## At1g26750 (Small ribosomal subunit protein mS23) in Arabidopsis thaliana

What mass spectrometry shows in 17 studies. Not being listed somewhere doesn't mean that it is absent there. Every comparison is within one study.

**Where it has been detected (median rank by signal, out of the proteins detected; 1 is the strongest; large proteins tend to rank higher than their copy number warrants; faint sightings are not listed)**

• embryo	#700 of 1900 (1 study)
• whole plant	#1700 of 7700 (2 studies, 1300 to 2100)
• mature pollen	#1600 of 3700 (1 study)
• root	#2900 of 7100 (4 studies, 1200 to 3900)
• cultured cells	#2800 of 4700 (2 studies, 1700 to 3800)
• cell suspension culture	#3000 of 4800 (1 study)
• seedling	#4100 of 6300 (3 studies, 3700 to 4200)
• seed	#4800 of 7800 (1 study)

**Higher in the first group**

• Arabidopsis thaliana Col-0 plants | carbon starvation vs control with carbon | 1.6x (n=4)
• Arabidopsis thaliana plants | carbon starvation vs control with carbon, in atg7 knockout | 1.8x (n=4)
• Arabidopsis thaliana plants | carbon starvation vs control with carbon, in atg8 nine-gene mutant | 2.3x (n=4)

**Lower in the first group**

• seeds of Arabidopsis thaliana accession Cvi-0 vs seeds of Arabidopsis thaliana accession Col-0 | Cvi-0 vs Col-0, imbibed seeds, polysomal fraction | 2.4x (n=3)

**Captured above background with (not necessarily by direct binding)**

• anti-HA pull-downs from mitochondria purified from Arabidopsis thaliana | mtIF3-HA pull-down vs wild-type control pull-down | quantified only in mtIF3-HA (n=2)